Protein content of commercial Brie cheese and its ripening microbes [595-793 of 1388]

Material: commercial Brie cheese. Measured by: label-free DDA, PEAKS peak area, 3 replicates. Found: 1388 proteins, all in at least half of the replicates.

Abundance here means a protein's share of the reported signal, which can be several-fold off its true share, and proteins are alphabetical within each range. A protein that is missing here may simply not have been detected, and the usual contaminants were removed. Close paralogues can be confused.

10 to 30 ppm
C9 – Complement component C9 [Q3MHN2] from Bos taurus
CATHL4 – Cathelicidin-4 [P33046] from Bos taurus
CXCL3 – C-X-C motif chemokine [F1MD23] from Bos taurus
DEHA2B04928g – DEHA2B04928p [Q6BUU5] from Debaryomyces hansenii
ENPP3 – Ectonucleotide pyrophosphatase/phosphodiesterase family member 3 [P15396] from Bos taurus
IL17REL – Interleukin 17 receptor E like [G3N0X3] from Bos taurus
lacZ – Beta-galactosidase [Q5M3K5] from Streptococcus thermophilus
LSEI_2048 – ATP-binding subunit of Clp protease and DnaK/DnaJ chaperones [Q036R9] from Lacticaseibacillus paracasei
PCAMFM013_S001g000330 – Lysophospholipase [A0A0G4NTE2] from Penicillium camemberti
PCAMFM013_S001g000573 – Str. FM013 [A0A0G4NU66] from Penicillium camemberti
PCAMFM013_S002g000059 – Phosphotransferase [A0A0G4NW42] from Penicillium camemberti
PCAMFM013_S010g000435 – Peptidase cysteine peptidase active site [A0A0G4PCG4] from Penicillium camemberti
PCAMFM013_S020g000126 – NADH-cytochrome b5 reductase [A0A0G4PKN9] from Penicillium camemberti
PCAMFM013_S023g000105 – Dihydroxyacetone kinase [A0A0G4PMH9] from Penicillium camemberti
PCAMFM013_S026g000118 – Ribose-5-phosphate isomerase [A0A0G4PPV2] from Penicillium camemberti
PCAMFM013_S027g000103 – Glucose-methanol-choline oxidoreductase [A0A0G4PPX2] from Penicillium camemberti
PCAMFM013_S029g000029 – Berberine/berberine-like [A0A0G4PR13] from Penicillium camemberti
PCAMFM013_S035g000069 – Cofilin [A0A0G4PSE4] from Penicillium camemberti
PCAMFM013_S036g000080 – Str. FM013 [A0A0G4PTN3] from Penicillium camemberti
R3HDML – R3H domain containing like [E1BG12] from Bos taurus
rpsD – Small ribosomal subunit protein uS4 [Q5M255] from Streptococcus thermophilus
rpsL – Small ribosomal subunit protein uS12 [Q034X6] from Lacticaseibacillus paracasei
SERPINA1 – Alpha-1-antiproteinase [P34955] from Bos taurus
SERPINF1 – Serpin family F member 1 [A0AAA9TRE9] from Bos taurus
TTR – Transthyretin [O46375] from Bos taurus

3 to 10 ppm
A0A3Q1NKQ0 – Ig-like domain-containing protein from Bos taurus
A1BG – Alpha-1-B glycoprotein [A0A3Q1MJT2] from Bos taurus
ACO2 – Aconitate hydratase, mitochondrial [P20004] from Bos taurus
ACO2b – Aconitate hydratase mitochondrial [W0T7K6] from Kluyveromyces marxianus
ACTA2 – Actin, aortic smooth muscle [P62739] from Bos taurus
ADK1 – Adenylate kinase [A0A0G4P6W8] from Penicillium camemberti
AGT – Angiotensinogen [P01017] from Bos taurus
AHCY – Adenosylhomocysteinase [Q3MHL4] from Bos taurus
ATP1 – ATP synthase subunit alpha [W0TG03] from Kluyveromyces marxianus
BN980_GECA01s08535g – Histone H2A [A0A0J9X4D8] from Geotrichum candidum
BN980_GECA04s06379g – Similar to Saccharomyces cerevisiae YBL087C RPL23A Protein component of the large (60S) ribosomal subunit [A0A0F7RRM8] from Geotrichum candidum
BN980_GECA13s01880g – Similar to Saccharomyces cerevisiae YLR259C HSP60 Tetradecameric mitochondrial chaperonin required for ATP-dependent folding of polypeptides and complex assembly [A0A0J9XGJ2] from Geotrichum candidum
BN980_GECA16s01616g – Similar to Saccharomyces cerevisiae YDL126C CDC48 ATPase involved in ubiquitin-mediated protein degradation [A0A0J9XGM2] from Geotrichum candidum
BN980_GECA18s01759g – Similar to Saccharomyces cerevisiae YDR447C RPS17B Ribosomal protein 51 (Rp51) of the small (40s) subunit nearly identical to Rps17Ap [A0A0J9XI12] from Geotrichum candidum
CD81 – CD81 antigen [Q3ZCD0] from Bos taurus
CDC42 – Cell division control protein 42 homolog [Q2KJ93] from Bos taurus
CFH – Complement factor H [A0AAA9TK18] from Bos taurus
CRTAC1 – Cartilage acidic protein 1 [F1MFI4] from Bos taurus
CYB5R3 – NADH-cytochrome b5 reductase [A0A3Q1LMX0] from Bos taurus
DEHA2B03696g – DEHA2B03696p [Q6BXE6] from Debaryomyces hansenii
DEHA2C01342g – Dihydrolipoyl dehydrogenase [Q6BVM9] from Debaryomyces hansenii
DEHA2D10406g – DEHA2D10406p [Q6BSA2] from Debaryomyces hansenii
DEHA2E03652g – 40S ribosomal protein S27 [Q6BQN7] from Debaryomyces hansenii
DEHA2F03960g – Transketolase [Q6BMN3] from Debaryomyces hansenii
DEHA2G14476g – DEHA2G14476p [Q6BI01] from Debaryomyces hansenii
DEHA2G19910g – Adenosylhomocysteinase [Q6BHB2] from Debaryomyces hansenii
DV451_002867 – Histidine kinase/HSP90-like ATPase domain-containing protein [A0A9P5KTS4] from Geotrichum candidum
DV451_003429 – 4-aminobutyrate aminotransferase [A0A9P5KT81] from Geotrichum candidum
DV451_004229 – Acetyl-coenzyme A synthetase [A0A9P5G1P4] from Geotrichum candidum
DV451_005150 – pyridoxal 5'-phosphate synthase (glutamine hydrolyzing) [A0A9P5G226] from Geotrichum candidum
EFT1 – Elongation factor 2 [W0T6K4] from Kluyveromyces marxianus
eno – Enolase [Q03AK4] from Lacticaseibacillus paracasei
EZR – Ezrin [A0A3Q1LVC7] from Bos taurus
F2 – Prothrombin [A0A452DI66] from Bos taurus
fhs – Formate--tetrahydrofolate ligase [Q5M4U2] from Streptococcus thermophilus
fusA – Elongation factor G [Q88XY8] from Lactiplantibacillus plantarum
G3N0S9 – Sushi domain-containing protein from Bos taurus
GDI2 – Rab GDP dissociation inhibitor [A0A3Q1MPF1] from Bos taurus
GNAS – Guanine nucleotide-binding protein G(s) subunit alpha isoforms short [P04896] from Bos taurus
gnlA – Glutamate--ammonia ligase [Q5M2N1] from Streptococcus thermophilus
guaB – Inosine-5'-monophosphate dehydrogenase [Q5M236] from Streptococcus thermophilus
HBA – Hemoglobin alpha 2 [A0AAA9SF20] from Bos taurus
HMPREF0555_1825 – ATPase family associated with various cellular activities (AAA) [C2KMF9] from Leuconostoc mesenteroides
HSPG2 – Heparan sulfate proteoglycan 2 [A0AAA9TDR0] from Bos taurus
htrA – Exported serine protease [Q5M228] from Streptococcus thermophilus
ICL1 – Isocitrate lyase [Q6BRY4] from Debaryomyces hansenii
ITIH2 – Inter-alpha-trypsin inhibitor heavy chain 2 [A0A3Q1LK49] from Bos taurus
ITIH4 – Inter-alpha-trypsin inhibitor heavy chain H4 [Q3T052] from Bos taurus
KLLA0_A01199g – Adenosylhomocysteinase [Q6CYD7] from Kluyveromyces lactis
KLLA0_C05764g – Pyruvate carboxylase [Q6CUD3] from Kluyveromyces lactis
KLLA0_D16302g – Prohibitin [Q6CQL0] from Kluyveromyces lactis
KLLA0_F08261g – KLLA0F08261p [Q6CKT4] from Kluyveromyces lactis
KNG1 – Kininogen-1 [P01044] from Bos taurus
MAN2B1 – Lysosomal alpha-mannosidase [Q29451] from Bos taurus
MSN – Moesin [Q2HJ49] from Bos taurus
MUC16 – Uncharacterized protein [A0AAA9T6Q4] from Bos taurus
MYH1 – Myosin heavy chain 1 [A0A3Q1LMB7] from Bos taurus
MYH3 – MYH3 protein [A6QPA6] from Bos taurus
MYH4 – Myosin-4 [A0A3Q1LZ74] from Bos taurus
NUCB1 – Nucleobindin-1 [Q0P569] from Bos taurus
PCAMFM013_S001g000068 – Berberine/berberine-like [A0A0G4NSR0] from Penicillium camemberti
PCAMFM013_S001g000114 – Str. FM013 [A0A0G4NT61] from Penicillium camemberti
PCAMFM013_S001g000207 – Cytochrome c oxidase subunit Vb [A0A0G4NT39] from Penicillium camemberti
PCAMFM013_S001g000488 – Elongation factor Tu [A0A0G4NTY2] from Penicillium camemberti
PCAMFM013_S001g000495 – Glycine cleavage system H protein [A0A0G4NTY4] from Penicillium camemberti
PCAMFM013_S001g000547 – Cellular retinaldehyde binding/alpha-tocopherol transport [A0A0G4NU32] from Penicillium camemberti
PCAMFM013_S001g000596 – phosphoglycerate mutase (2 3-diphosphoglycerate-independent) [A0A0G4NU74] from Penicillium camemberti
PCAMFM013_S001g001082 – Annexin [A0A0G4NVP4] from Penicillium camemberti
PCAMFM013_S002g000033 – Ribosomal protein L24e [A0A0G4NVR0] from Penicillium camemberti
PCAMFM013_S002g000083 – Nascent polypeptide-associated complex subunit beta [A0A0G4NVX1] from Penicillium camemberti
PCAMFM013_S002g000098 – Isocitrate lyase [A0A0G4NVY2] from Penicillium camemberti
PCAMFM013_S002g000404 – D-xylose reductase [A0A0G4NX70] from Penicillium camemberti
PCAMFM013_S002g000413 – Ribosomal protein 60S [A0A0G4NWQ8] from Penicillium camemberti
PCAMFM013_S002g000438 – AMP-dependent synthetase/ligase [A0A0G4NWT3] from Penicillium camemberti
PCAMFM013_S002g000536 – ATP-dependent RNA helicase DED1 [A0A0G4NX86] from Penicillium camemberti
PCAMFM013_S002g000545 – protein-synthesizing GTPase [A0A0G4NXA5] from Penicillium camemberti
PCAMFM013_S002g000734 – Sugar/inositol transporter [A0A0G4NY17] from Penicillium camemberti
PCAMFM013_S002g000786 – NAD(P)-binding domain [A0A0G4NXY4] from Penicillium camemberti
PCAMFM013_S002g000851 – Dipeptidyl peptidase 3 [A0A0G4NY49] from Penicillium camemberti
PCAMFM013_S003g000458 – Obg-like ATPase 1 [A0A0G4P023] from Penicillium camemberti
PCAMFM013_S003g000678 – Str. FM013 [A0A0G4P0P8] from Penicillium camemberti
PCAMFM013_S004g000009 – dihydrolipoyllysine-residue succinyltransferase [A0A0G4P1B1] from Penicillium camemberti
PCAMFM013_S004g000438 – Mitochondrial glycoprotein [A0A0G4P2F1] from Penicillium camemberti
PCAMFM013_S004g000445 – threonine synthase [A0A0G4P2H0] from Penicillium camemberti
PCAMFM013_S004g000467 – NADH dehydrogenase [ubiquinone] 1 alpha subcomplex subunit 13 [A0A0G4P2H3] from Penicillium camemberti
PCAMFM013_S004g000514 – Ribosomal protein L35Ae [A0A0G4P2V0] from Penicillium camemberti
PCAMFM013_S004g000567 – Aspartate-semialdehyde dehydrogenase [A0A0G4P2S5] from Penicillium camemberti
PCAMFM013_S004g000594 – Str. FM013 [A0A0G4P330] from Penicillium camemberti
PCAMFM013_S004g000693 – Nucleotide-binding alpha-beta plait [A0A0G4P365] from Penicillium camemberti
PCAMFM013_S005g000206 – Nucleotide-binding alpha-beta plait [A0A0G4P441] from Penicillium camemberti
PCAMFM013_S005g000575 – Carboxylic ester hydrolase [A0A0G4P520] from Penicillium camemberti
PCAMFM013_S006g000211 – Sugar/inositol transporter [A0A0G4P5T4] from Penicillium camemberti
PCAMFM013_S006g000462 – Proteasome subunit alpha type [A0A0G4P6H3] from Penicillium camemberti
PCAMFM013_S007g000368 – NADH dehydrogenase [ubiquinone] 1 beta subcomplex subunit 7 [A0A0G4P7W6] from Penicillium camemberti
PCAMFM013_S008g000446 – Sugar/inositol transporter [A0A0G4P9M7] from Penicillium camemberti
PCAMFM013_S009g000407 – Class II aldolase/adducin N-terminal [A0A0G4PAW8] from Penicillium camemberti
PCAMFM013_S010g000056 – V-type proton ATPase subunit a [A0A0G4PBB4] from Penicillium camemberti
PCAMFM013_S010g000259 – Clathrin heavy chain [A0A0G4PBZ3] from Penicillium camemberti
PCAMFM013_S010g000380 – Uncharacterized protein [A0A0G4PCB2] from Penicillium camemberti
PCAMFM013_S011g000024 – Thioredoxin-like fold [A0A0G4PCH6] from Penicillium camemberti
PCAMFM013_S011g000126 – Dihydrolipoamide acetyltransferase component of pyruvate dehydrogenase complex [A0A0G4PCW1] from Penicillium camemberti
PCAMFM013_S011g000266 – Zinc finger U1-type [A0A0G4PDB1] from Penicillium camemberti
PCAMFM013_S011g000274 – hydroxyacid-oxoacid transhydrogenase [A0A0G4PD75] from Penicillium camemberti
PCAMFM013_S012g000069 – Glutathione-dependent formaldehyde-activating GFA [A0A0G4PDQ2] from Penicillium camemberti
PCAMFM013_S012g000120 – Complex I subunit NDUFS6 [A0A0G4PDY6] from Penicillium camemberti
PCAMFM013_S012g000194 – Eukaryotic translation initiation factor 3 subunit D [A0A0G4PE79] from Penicillium camemberti
PCAMFM013_S012g000323 – Probable beta-glucosidase btgE [A0A0G4PEF6] from Penicillium camemberti
PCAMFM013_S013g000018 – P-type Na(+) transporter [A0A0G4PEL8] from Penicillium camemberti
PCAMFM013_S013g000049 – short-chain 2-methylacyl-CoA dehydrogenase [A0A0G4PEU5] from Penicillium camemberti
PCAMFM013_S013g000287 – Glycine cleavage system P protein [A0A0G4PFD4] from Penicillium camemberti
PCAMFM013_S014g000019 – Leukotriene A(4) hydrolase [A0A0G4PFQ1] from Penicillium camemberti
PCAMFM013_S014g000201 – Endonuclease [A0A0G4PG85] from Penicillium camemberti
PCAMFM013_S014g000221 – Archaeal translation initiation factor aIF-2 beta subunit [A0A0G4PGF3] from Penicillium camemberti
PCAMFM013_S015g000044 – methylcrotonoyl-CoA carboxylase [A0A0G4PGL0] from Penicillium camemberti
PCAMFM013_S015g000047 – Protein YOP1 [A0A0G4PGJ2] from Penicillium camemberti
PCAMFM013_S015g000087 – Short-chain dehydrogenase/reductase SDR [A0A0G4PGN3] from Penicillium camemberti
PCAMFM013_S015g000235 – Adenosine kinase [A0A0G4PGZ6] from Penicillium camemberti
PCAMFM013_S016g000066 – Amidohydrolase 2 [A0A0G4PHC9] from Penicillium camemberti
PCAMFM013_S016g000089 – protein disulfide-isomerase [A0A0G4PHS7] from Penicillium camemberti
PCAMFM013_S017g000051 – Phospho-2-dehydro-3-deoxyheptonate aldolase [A0A0G4PIQ6] from Penicillium camemberti
PCAMFM013_S017g000181 – HSP20-like chaperone [A0A0G4PJ29] from Penicillium camemberti
PCAMFM013_S018g000168 – Carboxylic ester hydrolase [A0A0G4PJ91] from Penicillium camemberti
PCAMFM013_S019g000039 – Rab GDP dissociation inhibitor [A0A0G4PKB1] from Penicillium camemberti
PCAMFM013_S019g000067 – Orotate phosphoribosyltransferase [A0A0G4PJP1] from Penicillium camemberti
PCAMFM013_S019g000215 – Translationally-controlled tumor protein homolog [A0A0G4PKU2] from Penicillium camemberti
PCAMFM013_S020g000028 – Cytochrome b5 [A0A0G4PKK3] from Penicillium camemberti
PCAMFM013_S020g000237 – C2 calcium/lipid-binding domain CaLB [A0A0G4PLN8] from Penicillium camemberti
PCAMFM013_S021g000019 – Proteasome subunit beta [A0A0G4PL60] from Penicillium camemberti
PCAMFM013_S021g000216 – 40S ribosomal protein S26 [A0A0G4PMA0] from Penicillium camemberti
PCAMFM013_S023g000138 – Alcohol dehydrogenase superfamily zinc-containing [A0A0G4PMK9] from Penicillium camemberti
PCAMFM013_S025g000040 – Str. FM013 [A0A0G4PNH4] from Penicillium camemberti
PCAMFM013_S026g000010 – AA9 family lytic polysaccharide monooxygenase [A0A0G4PP29] from Penicillium camemberti
PCAMFM013_S026g000017 – Ribosomal protein L37ae [A0A0G4PNV1] from Penicillium camemberti
PCAMFM013_S026g000123 – ATP citrate synthase [A0A0G4PPV6] from Penicillium camemberti
PCAMFM013_S028g000015 – Chaperonin clpA/B [A0A0G4PPW2] from Penicillium camemberti
PCAMFM013_S029g000092 – Probable Xaa-Pro aminopeptidase P [A0A0G4PRC5] from Penicillium camemberti
PCAMFM013_S032g000092 – Str. FM013 [A0A0G4PSF6] from Penicillium camemberti
PCAMFM013_S033g000039 – Phosphotransferase [A0A0G4PRQ4] from Penicillium camemberti
PCAMFM013_S033g000098 – Thiamine thiazole synthase [A0A0G4PSN6] from Penicillium camemberti
PCAMFM013_S035g000074 – Cytochrome b-c1 complex subunit Rieske mitochondrial [A0A0G4PSE7] from Penicillium camemberti
PCAMFM013_S039g000023 – Pleckstrin homology-type [A0A0G4PU59] from Penicillium camemberti
PCAMFM013_S042g000001 – Glutathione reductase plant [A0A0G4PUZ0] from Penicillium camemberti
PCAMFM013_S044g000037 – Porin eukaryotic type [A0A0G4PUT9] from Penicillium camemberti
PCAMFM013_S057g000010 – P-type Na(+) transporter [A0A0G4PWZ5] from Penicillium camemberti
PCAMFM013_S067g000022 – Str. FM013 [A0A0G4PXZ2] from Penicillium camemberti
PCAMFM013_S145g000001 – Nucleosome assembly protein (NAP) [A0A0G4PYB8] from Penicillium camemberti
pepQ – Dipeptidase [Q5M567] from Streptococcus thermophilus
PLIN3 – Perilipin 3 [F6RMI0] from Bos taurus
ppaC – Probable manganese-dependent inorganic pyrophosphatase [Q5M5T1] from Streptococcus thermophilus
PSAP – Prosaposin [A0A140T8C6] from Bos taurus
purH – Bifunctional purine biosynthesis protein PurH [Q5M6J3] from Streptococcus thermophilus
PYC2 – Pyruvate carboxylase [W0T3B0] from Kluyveromyces marxianus
pyk – Pyruvate kinase [Q07637] from Lactococcus lactis
RAC3 – RAC3 protein [A5PK69] from Bos taurus
RDX – Radixin [A0A3Q1MS33] from Bos taurus
RPL11 – 60S ribosomal protein L11 [W0T5C1] from Kluyveromyces marxianus
rplC – Large ribosomal subunit protein uL3 [Q5M2B3] from Streptococcus thermophilus
rplD – Large ribosomal subunit protein uL4 [Q5M2B4] from Streptococcus thermophilus
rplO – Large ribosomal subunit protein uL15 [Q5M2D2] from Streptococcus thermophilus
rplR – Large ribosomal subunit protein uL18 [Q5M2C9] from Streptococcus thermophilus
rplW – Large ribosomal subunit protein uL23 [Q5M2B5] from Streptococcus thermophilus
rpmA – Large ribosomal subunit protein bL27 [Q5M5P6] from Streptococcus thermophilus
rpmJ – Large ribosomal subunit protein bL36 [Q5M2D6] from Streptococcus thermophilus
rpsK – Small ribosomal subunit protein uS11 [Q5M2D8] from Streptococcus thermophilus
rpsO – Small ribosomal subunit protein uS15 [Q5M6A7] from Streptococcus thermophilus
rpsS – Small ribosomal subunit protein uS19 [Q5M2B7] from Streptococcus thermophilus
SAH1 – Adenosylhomocysteinase [W0T8N1] from Kluyveromyces marxianus
serA – D-3-phosphoglycerate dehydrogenase [Q5M3A6] from Streptococcus thermophilus
serC – Phosphoserine aminotransferase [Q5M3A4] from Streptococcus thermophilus
SERPINA3-1 – Serpin A3-1 [Q9TTE1] from Bos taurus
sodA – Superoxide dismutase [Q5M4Z1] from Streptococcus thermophilus
stu1637 – Universal stress protein [Q5M303] from Streptococcus thermophilus
TCN2 – Transcobalamin 2 [A0AAA9TWP4] from Bos taurus
TUBA8 – Tubulin alpha 8 [A0AAA9SW63] from Bos taurus